## Apolipoprotein A-I isoform X1 (LOC100136573), Salmo salar

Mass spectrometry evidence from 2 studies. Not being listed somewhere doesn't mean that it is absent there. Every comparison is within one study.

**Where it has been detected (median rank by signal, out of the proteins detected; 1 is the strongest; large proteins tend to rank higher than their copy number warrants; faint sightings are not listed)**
- skin mucus: rank 12 of 860 (1 study)
- telencephalon: rank 290 of 9700 (1 study)
- pituitary gland: rank 420 of 9400 (1 study)
- cerebellum: rank 530 of 9300 (1 study)
- optic tectum: rank 600 of 9400 (1 study)
- medulla oblongata: rank 740 of 9100 (1 study)